## FXNA-like protease (Dmel\CG13160), Drosophila melanogaster

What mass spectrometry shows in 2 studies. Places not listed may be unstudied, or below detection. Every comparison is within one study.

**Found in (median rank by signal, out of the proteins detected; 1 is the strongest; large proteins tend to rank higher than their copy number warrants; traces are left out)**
prepupa — #4600 of 6900 (1 study)

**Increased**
heterozygous dilp1 mutation vs mtDNA mutator alone [whole third instar Drosophila melanogaster larvae]: 2x (n=4)

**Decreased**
Lsp2 knockdown vs control [Drosophila melanogaster prepupae]: 1.8x (n=6)